Title: Bacillus subtilis Putative rRNA methyltransferase YqxC (yqxC)

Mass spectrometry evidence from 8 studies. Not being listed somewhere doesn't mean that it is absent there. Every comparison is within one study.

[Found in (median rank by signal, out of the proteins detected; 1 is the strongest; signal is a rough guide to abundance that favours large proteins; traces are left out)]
spores | rank 790 of 1800 (1 study)
cultured cells | rank 780 of 1700 (6 studies, 660 to 1100)
pellicle biofilm | rank 1300 of 2500 (1 study)

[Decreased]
Bacillus subtilis PY79 wild-type cells; 3% ethanol (60 min) vs untreated: 1.6x (n=3)
Bacillus subtilis cultures grown in LB medium at 37 °C; 60 min at 54 °C vs before heat shock, ymcA deletion: 1.8x (n=3)
pellicle biofilm of Bacillus subtilis NCIB 3610; 32 h vs 8 h of biofilm growth: 1.5x (n=3)